**PDLIM4 (PDZ and LIM domain 4) in Equus caballus [A0A3Q2H7C0]**

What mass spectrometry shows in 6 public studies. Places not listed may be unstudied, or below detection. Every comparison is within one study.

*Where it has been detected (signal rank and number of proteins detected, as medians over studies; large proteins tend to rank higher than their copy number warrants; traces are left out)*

* myofibroblasts  no. 430 of 3200 (1 study)
* left atrium  no. 1200 of 3500 (2 studies, 980 to 1400)
* dental pulp  no. 590 of 880 (1 study)
* common digital extensor tendon  no. 1300 of 3800 (1 study)
* right atrium  no. 1400 of 4800 (1 study)
* superficial digital flexor tendon  no. 1400 of 4600 (1 study)
* deep digital flexor tendon  no. 1300 of 3900 (1 study)
* right ventricle  no. 1700 of 4600 (1 study)
* left ventricle  no. 1900 of 4500 (1 study)
* articular cartilage  no. 1800 of 3000 (1 study)